## Beclin-1-activating peptide after endotoxin in young mouse hearts (positive-ion metabolite assay)

Young adult (10-week-old) male C57BL/6J mice were challenged with 3 mg/kg lipopolysaccharide (LPS) to induce sepsis-like cardiac dysfunction, and half then received TB-peptide (16 mg/kg, 30 minutes later), a peptide that activates the autophagy regulator Beclin-1 and promotes autophagy. Hearts from LPS-plus-peptide mice are compared with hearts from mice given LPS alone, both collected 18 hours after the challenge. Polar metabolites were measured by targeted HILIC LC-MS/MS in positive ion mode.

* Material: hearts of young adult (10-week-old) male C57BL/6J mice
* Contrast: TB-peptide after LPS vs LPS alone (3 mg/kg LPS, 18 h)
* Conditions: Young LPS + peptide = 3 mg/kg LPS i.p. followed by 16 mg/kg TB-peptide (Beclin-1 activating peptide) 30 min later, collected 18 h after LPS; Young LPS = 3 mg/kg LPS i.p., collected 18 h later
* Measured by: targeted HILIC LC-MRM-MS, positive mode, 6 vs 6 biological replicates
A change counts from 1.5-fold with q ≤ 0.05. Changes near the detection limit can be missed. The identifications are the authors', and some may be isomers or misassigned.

Of 84 compounds compared, 7 were higher and 9 lower in “Young LPS + peptide” than in “Young LPS”.

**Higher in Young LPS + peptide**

| metabolite | fold change | consistent replicates | q |
| --- | --- | --- | --- |
| Glycerophosphocholine | 3.3-fold | 6/6 | 0.0002 |
| Asparagine | 2-fold | 6/6 | 0.0003 |
| Arginine | 1.8-fold | 6/6 | 0.0006 |
| Argininosuccinic acid | 1.7-fold | 6/6 | 0.006 |
| Serine | 1.7-fold | 6/6 | 0.0003 |
| Lysine | 1.6-fold | 5/6 | 0.008 |
| Methionine | 1.6-fold | 6/6 | 0.002 |

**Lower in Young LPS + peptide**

| metabolite | fold change | consistent replicates | q |
| --- | --- | --- | --- |
| 7-Methylguanine | 3.9-fold | 6/6 | 0.0003 |
| 1-Methylnicotinamide | 2.3-fold | 5/6 | 0.02 |
| Succinylcarnitine | 2.3-fold | 6/6 | 0.0003 |
| 1-Methyladenosine | 2.3-fold | 6/6 | 0.0007 |
| Trigonelline | 2.1-fold | 6/6 | 0.0007 |
| Dimethylglycine | 1.8-fold | 6/6 | 0.0008 |
| Phosphocreatine | 1.8-fold | 6/6 | 0.0008 |
| beta-Alanine | 1.7-fold | 6/6 | 0.0003 |
| Glutarylcarnitine | 1.6-fold | 5/6 | 0.03 |

The metabolites that differ largely move opposite to the changes LPS causes on its own: glycerophosphocholine, asparagine, serine, arginine and methionine are higher, while 7-methylguanine, 1-methyladenosine, succinylcarnitine and glutarylcarnitine are lower. This pattern fits a return toward the untreated heart rather than a separate peptide-specific signature.